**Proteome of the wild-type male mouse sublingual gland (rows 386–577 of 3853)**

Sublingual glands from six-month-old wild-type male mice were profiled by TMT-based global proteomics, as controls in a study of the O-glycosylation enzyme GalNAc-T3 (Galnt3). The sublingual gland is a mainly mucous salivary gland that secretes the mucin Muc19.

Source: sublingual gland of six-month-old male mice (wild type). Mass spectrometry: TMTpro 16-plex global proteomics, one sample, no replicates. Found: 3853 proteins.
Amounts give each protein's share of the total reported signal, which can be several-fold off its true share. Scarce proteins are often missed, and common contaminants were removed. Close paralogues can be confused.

| symbol | accession | description | amount (%) |
| --- | --- | --- | --- |
| Lamb1 | P02469 | Laminin subunit beta-1 | 0.062 |
| Tgm2 | P21981 | Protein-glutamine gamma-glutamyltransferase 2 | 0.062 |
| Sec23ip | Q6NZC7 | SEC23-interacting protein | 0.062 |
| Dnajc10 | Q9DC23 | DnaJ homolog subfamily C member 10 | 0.062 |
| Cct3 | P80318 | T-complex protein 1 subunit gamma | 0.062 |
| Sfpq | Q8VIJ6 | Splicing factor, proline- and glutamine-rich | 0.062 |
| Lrba | Q9ESE1 | Lipopolysaccharide-responsive and beige-like anchor protein | 0.061 |
| Rplp2 | P99027 | Large ribosomal subunit protein P2 | 0.061 |
| Eef1d | P57776 | Elongation factor 1-delta | 0.061 |
| Aass | Q99K67 | Alpha-aminoadipic semialdehyde synthase, mitochondrial | 0.061 |
| Aifm1 | Q9Z0X1 | Apoptosis-inducing factor 1, mitochondrial | 0.061 |
| Cct8 | P42932 | T-complex protein 1 subunit theta | 0.061 |
| Rab1b | Q9D1G1 | Ras-related protein Rab-1B | 0.061 |
| Phb1 | P67778 | Prohibitin 1 | 0.061 |
| Glul | P15105 | Glutamine synthetase | 0.061 |
| Galnt12 | Q8BGT9 | Polypeptide N-acetylgalactosaminyltransferase 12 | 0.06 |
| Rps13 | P62301 | Small ribosomal subunit protein uS15 | 0.06 |
| Sntb1 | Q99L88 | Beta-1-syntrophin | 0.06 |
| Glod4 | Q9CPV4 | Glyoxalase domain-containing protein 4 | 0.06 |
| Acot1 | O55137 | Acyl-coenzyme A thioesterase 1 | 0.06 |
| Cct5 | P80316 | T-complex protein 1 subunit epsilon | 0.06 |
| Adh5 | P28474 | Alcohol dehydrogenase class-3 | 0.06 |
| Acadsb | Q9DBL1 | Short/branched chain specific acyl-CoA dehydrogenase, mitochondrial | 0.06 |
| Golph3 | Q9CRA5 | Golgi phosphoprotein 3 | 0.06 |
| Aco1 | P28271 | Cytoplasmic aconitate hydratase | 0.06 |
| Pccb | Q99MN9 | Propionyl-CoA carboxylase beta chain, mitochondrial | 0.06 |
| Sucla2 | Q9Z2I9 | Succinate--CoA ligase [ADP-forming] subunit beta, mitochondrial | 0.06 |
| Atp6v1a | P50516 | V-type proton ATPase catalytic subunit A | 0.059 |
| Abhd14b | Q8VCR7 | Putative protein-lysine deacylase ABHD14B | 0.059 |
| Qars1 | Q8BML9 | Glutamine--tRNA ligase | 0.059 |
| Pdcd4 | Q61823 | Programmed cell death protein 4 | 0.059 |
| Prkar1a | Q9DBC7 | cAMP-dependent protein kinase type I-alpha regulatory subunit | 0.059 |
| Scfd1 | Q8BRF7 | Sec1 family domain-containing protein 1 | 0.059 |
| Cct4 | P80315 | T-complex protein 1 subunit delta | 0.059 |
| Sec22b | O08547 | Vesicle-trafficking protein SEC22b | 0.059 |
| B4galt1 | P15535 | Beta-1,4-galactosyltransferase 1 | 0.059 |
| Tuba4a | P68368 | Tubulin alpha-4A chain | 0.059 |
| Serpinb6 | Q60854 | Serpin B6 | 0.058 |
| Rpl23 | P62830 | Large ribosomal subunit protein uL14 | 0.058 |
| Mccc2 | Q3ULD5 | Methylcrotonoyl-CoA carboxylase beta chain, mitochondrial | 0.058 |
| Dlat | Q8BMF4 | Dihydrolipoyllysine-residue acetyltransferase component of pyruvate dehydrogenase complex, mitochondrial | 0.058 |
| Srpra | Q9DBG7 | Signal recognition particle receptor subunit alpha | 0.057 |
| Mmut | P16332 | Methylmalonyl-CoA mutase, mitochondrial | 0.057 |
| Ndufs3 | Q9DCT2 | NADH dehydrogenase [ubiquinone] iron-sulfur protein 3, mitochondrial | 0.057 |
| Pon3 | Q62087 | Serum paraoxonase/lactonase 3 | 0.057 |
| Niban2 | Q8R1F1 | Protein Niban 2 | 0.057 |
| Cct2 | P80314 | T-complex protein 1 subunit beta | 0.057 |
| Hibch | Q8QZS1 | 3-hydroxyisobutyryl-CoA hydrolase, mitochondrial | 0.056 |
| Rpl26 | P61255 | Large ribosomal subunit protein uL24 | 0.056 |
| Pebp1 | P70296 | Phosphatidylethanolamine-binding protein 1 | 0.056 |
| Rpl28 | P41105 | Large ribosomal subunit protein eL28 | 0.056 |
| Itga6 | Q61739 | Integrin alpha-6 | 0.056 |
| Spcs2 | Q9CYN2 | Signal peptidase complex subunit 2 | 0.056 |
| Aldh3a2 | P47740 | Aldehyde dehydrogenase family 3 member A2 | 0.056 |
| Dbt | P53395 | Lipoamide acyltransferase component of branched-chain alpha-keto acid dehydrogenase complex, mitochondrial | 0.055 |
| Ehd2 | Q8BH64 | EH domain-containing protein 2 | 0.055 |
| Rpl35a | O55142 | Large ribosomal subunit protein eL33 | 0.055 |
| Mccc1 | Q99MR8 | Methylcrotonoyl-CoA carboxylase subunit alpha, mitochondrial | 0.055 |
| Septin7 | O55131 | Septin-7 | 0.055 |
| Uqcrfs1 | Q9CR68 | Cytochrome b-c1 complex subunit Rieske, mitochondrial | 0.055 |
| Dcn | P28654 | Decorin | 0.055 |
| Cad | B2RQC6 | Multifunctional protein CAD | 0.054 |
| Lum | P51885 | Lumican | 0.054 |
| Sardh | Q99LB7 | Sarcosine dehydrogenase, mitochondrial | 0.054 |
| Wfdc12 | Q9JHY3 | WAP four-disulfide core domain protein 12 | 0.054 |
| Gars1 | Q9CZD3 | Glycine--tRNA ligase | 0.054 |
| Nme2 | Q01768 | Nucleoside diphosphate kinase B | 0.054 |
| Lars1 | Q8BMJ2 | Leucine--tRNA ligase, cytoplasmic | 0.054 |
| Golm1 | Q91XA2 | Golgi membrane protein 1 | 0.054 |
| Acss1 | Q99NB1 | Acetyl-coenzyme A synthetase 2-like, mitochondrial | 0.054 |
| Rpl21 | O09167 | Large ribosomal subunit protein eL21 | 0.054 |
| Cbr3 | Q8K354 | Carbonyl reductase [NADPH] 3 | 0.054 |
| Rdx | P26043 | Radixin | 0.054 |
| Pfkl | P12382 | ATP-dependent 6-phosphofructokinase, liver type | 0.054 |
| Gpd1l | Q3ULJ0 | Glycerol-3-phosphate dehydrogenase 1-like protein | 0.054 |
| Ndufa10 | Q99LC3 | NADH dehydrogenase [ubiquinone] 1 alpha subcomplex subunit 10, mitochondrial | 0.054 |
| Gpd2 | Q64521 | Glycerol-3-phosphate dehydrogenase, mitochondrial | 0.053 |
| Ndufa4 | Q62425 | Cytochrome c oxidase subunit NDUFA4 | 0.053 |
| Rab6a | P35279 | Ras-related protein Rab-6A | 0.053 |
| Iars1 | Q8BU30 | Isoleucine--tRNA ligase, cytoplasmic | 0.053 |
| Cnpy2 | Q9QXT0 | Protein canopy homolog 2 | 0.053 |
| Acy1 | Q99JW2 | Aminoacylase-1 | 0.053 |
| Cdh1 | P09803 | Cadherin-1 | 0.053 |
| Rpl7a | P12970 | Large ribosomal subunit protein eL8 | 0.053 |
| Atp5pb | Q9CQQ7 | ATP synthase peripheral stalk subunit b, mitochondrial | 0.053 |
| Rps24 | P62849 | Small ribosomal subunit protein eS24 | 0.052 |
| Sec13 | Q9D1M0 | Protein SEC13 homolog | 0.052 |
| Pdhb | Q9D051 | Pyruvate dehydrogenase E1 component subunit beta, mitochondrial | 0.052 |
| Tm9sf4 | Q8BH24 | Transmembrane 9 superfamily member 4 | 0.052 |
| Manf | Q9CXI5 | Mesencephalic astrocyte-derived neurotrophic factor | 0.052 |
| Slc3a2 | P10852 | Amino acid transporter heavy chain SLC3A2 | 0.052 |
| Cenpv | Q9CXS4 | Centromere protein V | 0.052 |
| Akr7a2 | Q8CG76 | Aflatoxin B1 aldehyde reductase member 2 | 0.052 |
| Tcp1 | P11983 | T-complex protein 1 subunit alpha | 0.051 |
| Lrpprc | Q6PB66 | Leucine-rich PPR motif-containing protein, mitochondrial | 0.051 |
| Cox4i1 | P19783 | Cytochrome c oxidase subunit 4 isoform 1, mitochondrial | 0.051 |
| Gsn | P13020 | Gelsolin | 0.051 |
| Farsb | Q9WUA2 | Phenylalanine--tRNA ligase beta subunit | 0.051 |
| Preb | Q9WUQ2 | Guanine nucleotide-exchange factor SEC12 | 0.051 |
| Eif3c | Q8R1B4 | Eukaryotic translation initiation factor 3 subunit C | 0.051 |
| Got1 | P05201 | Aspartate aminotransferase, cytoplasmic | 0.051 |
| Gfus | P23591 | GDP-L-fucose synthase | 0.051 |
| Arhgap1 | Q5FWK3 | Rho GTPase-activating protein 1 | 0.051 |
| Clic1 | Q9Z1Q5 | Chloride intracellular channel protein 1 | 0.051 |
| Dsg2 | O55111 | Desmoglein-2 | 0.051 |
| Gatd3 | Q9D172 | Glutamine amidotransferase-like class 1 domain-containing protein 3, mitochondrial | 0.051 |
| Rps6 | P62754 | Small ribosomal subunit protein eS6 | 0.05 |
| Col6a1 | Q04857 | Collagen alpha-1(VI) chain | 0.05 |
| Hnrnpd | Q60668 | Heterogeneous nuclear ribonucleoprotein D0 | 0.05 |
| Hnrnpc | Q9Z204 | Heterogeneous nuclear ribonucleoproteins C1/C2 | 0.05 |
| Ssb | P32067 | Lupus La protein homolog | 0.05 |
| Rpl24 | Q8BP67 | Large ribosomal subunit protein eL24 | 0.05 |
| Rab11b | P46638 | Ras-related protein Rab-11B | 0.05 |
| Ass1 | P16460 | Argininosuccinate synthase | 0.05 |
| Cycs | P62897 | Cytochrome c, somatic | 0.05 |
| Lima1 | Q9ERG0 | LIM domain and actin-binding protein 1 | 0.049 |
| Col6a2 | Q02788 | Collagen alpha-2(VI) chain | 0.049 |
| Rpl8 | P62918 | Large ribosomal subunit protein uL2 | 0.049 |
| Rnh1 | Q91VI7 | Ribonuclease inhibitor | 0.049 |
| Psap | Q61207 | Prosaposin | 0.049 |
| Numa1 | E9Q7G0 | Nuclear mitotic apparatus protein 1 | 0.049 |
| Clta | O08585 | Clathrin light chain A | 0.049 |
| Rpl9 | P51410 | Large ribosomal subunit protein uL6 | 0.049 |
| Sfxn1 | Q99JR1 | Sideroflexin-1 | 0.048 |
| Psma6 | Q9QUM9 | Proteasome subunit alpha type-6 | 0.048 |
| Etfdh | Q921G7 | Electron transfer flavoprotein-ubiquinone oxidoreductase, mitochondrial | 0.048 |
| Pdxk | Q8K183 | Pyridoxal kinase | 0.048 |
| Rps27a | P62983 | Ubiquitin-ribosomal protein eS31 fusion protein | 0.048 |
| Pgm3 | Q9CYR6 | Phosphoacetylglucosamine mutase | 0.048 |
| Alcam | Q61490 | CD166 antigen | 0.048 |
| H1-0 | P10922 | Histone H1.0 | 0.048 |
| Arf4 | P61750 | ADP-ribosylation factor 4 | 0.047 |
| Acads | Q07417 | Short-chain specific acyl-CoA dehydrogenase, mitochondrial | 0.047 |
| Osbp | Q3B7Z2 | Oxysterol-binding protein 1 | 0.047 |
| Slc25a1 | Q8JZU2 | Tricarboxylate transport protein, mitochondrial | 0.047 |
| Oxr1 | Q4KMM3 | Oxidation resistance protein 1 | 0.047 |
| St13 | Q99L47 | Hsc70-interacting protein | 0.047 |
| Gnb2 | P62880 | Guanine nucleotide-binding protein G(I)/G(S)/G(T) subunit beta-2 | 0.047 |
| G6pdx | Q00612 | Glucose-6-phosphate 1-dehydrogenase X | 0.047 |
| Naxe | Q8K4Z3 | NAD(P)H-hydrate epimerase | 0.046 |
| Aldh4a1 | Q8CHT0 | Delta-1-pyrroline-5-carboxylate dehydrogenase, mitochondrial | 0.046 |
| Cavin1 | O54724 | Caveolae-associated protein 1 | 0.046 |
| Rbmxl1 | Q91VM5 | RNA binding motif protein, X-linked-like-1 | 0.046 |
| Mogs | Q80UM7 | Mannosyl-oligosaccharide glucosidase | 0.046 |
| Ybx1 | P62960 | Y-box-binding protein 1 | 0.046 |
| Eif4b | Q8BGD9 | Eukaryotic translation initiation factor 4B | 0.046 |
| Cndp2 | Q9D1A2 | Cytosolic non-specific dipeptidase | 0.046 |
| Golga2 | Q921M4 | Golgin subfamily A member 2 | 0.046 |
| Col1a1 | P11087 | Collagen alpha-1(I) chain | 0.045 |
| Cct7 | P80313 | T-complex protein 1 subunit eta | 0.045 |
| Psmd11 | Q8BG32 | 26S proteasome non-ATPase regulatory subunit 11 | 0.045 |
| Rpl30 | P62889 | Large ribosomal subunit protein eL30 | 0.045 |
| Naxd | Q9CZ42 | ATP-dependent (S)-NAD(P)H-hydrate dehydratase | 0.045 |
| S100a11 | P50543 | Protein S100-A11 | 0.045 |
| Dpp3 | Q99KK7 | Dipeptidyl peptidase 3 | 0.045 |
| Sod2 | P09671 | Superoxide dismutase [Mn], mitochondrial | 0.045 |
| Psmc1 | P62192 | 26S proteasome regulatory subunit 4 | 0.045 |
| Eif4a1 | P60843 | Eukaryotic initiation factor 4A-I | 0.045 |
| Rps26 | P62855 | Small ribosomal subunit protein eS26 | 0.045 |
| Rap1b | Q99JI6 | Ras-related protein Rap-1b | 0.045 |
| Dhx9 | O70133 | ATP-dependent RNA helicase A | 0.044 |
| Kng1 | O08677 | Kininogen-1 | 0.044 |
| Atp5pf | P97450 | ATP synthase peripheral stalk subunit F6, mitochondrial | 0.044 |
| Pgp | Q8CHP8 | Glycerol-3-phosphate phosphatase | 0.044 |
| Srsf1 | Q6PDM2 | Serine/arginine-rich splicing factor 1 | 0.044 |
| Golga5 | Q9QYE6 | Golgin subfamily A member 5 | 0.044 |
| Gpx1 | P11352 | Glutathione peroxidase 1 | 0.044 |
| Hnrnpab | Q99020 | Heterogeneous nuclear ribonucleoprotein A/B | 0.044 |
| Bpifa2 | P07743 | BPI fold-containing family A member 2 | 0.044 |
| Septin2 | P42208 | Septin-2 | 0.044 |
| Txn | P10639 | Thioredoxin | 0.044 |
| Usp5 | P56399 | Ubiquitin carboxyl-terminal hydrolase 5 | 0.044 |
| Actr3 | Q99JY9 | Actin-related protein 3 | 0.044 |
| Asah1 | Q9WV54 | Acid ceramidase | 0.044 |
| Bpnt1 | Q9Z0S1 | 3'(2'),5'-bisphosphate nucleotidase 1 | 0.044 |
| Rps14 | P62264 | Small ribosomal subunit protein uS11 | 0.044 |
| Ufl1 | Q8CCJ3 | E3 UFM1-protein ligase 1 | 0.044 |
| Gsr | P47791 | Glutathione reductase, mitochondrial | 0.043 |
| Decr1 | Q9CQ62 | 2,4-dienoyl-CoA reductase [(3E)-enoyl-CoA-producing], mitochondrial | 0.043 |
| Psmd2 | Q8VDM4 | 26S proteasome non-ATPase regulatory subunit 2 | 0.043 |
| Epcam | Q99JW5 | Epithelial cell adhesion molecule | 0.043 |
| Ssr1 | Q9CY50 | Translocon-associated protein subunit alpha | 0.043 |
| Rab7a | P51150 | Ras-related protein Rab-7a | 0.043 |
| Ap3b1 | Q9Z1T1 | AP-3 complex subunit beta-1 | 0.043 |
| Uap1 | Q91YN5 | UDP-N-acetylhexosamine pyrophosphorylase | 0.043 |
| Ckb | Q04447 | Creatine kinase B-type | 0.043 |
| Rps12 | P63323 | Small ribosomal subunit protein eS12 | 0.043 |
| Psma7 | Q9Z2U0 | Proteasome subunit alpha type-7 | 0.042 |
| Srsf7 | Q8BL97 | Serine/arginine-rich splicing factor 7 | 0.042 |
| Ttc38 | A3KMP2 | Tetratricopeptide repeat protein 38 | 0.042 |
| Rps5 | P97461 | Small ribosomal subunit protein uS7 | 0.042 |
| Itgb1 | P09055 | Integrin beta-1 | 0.042 |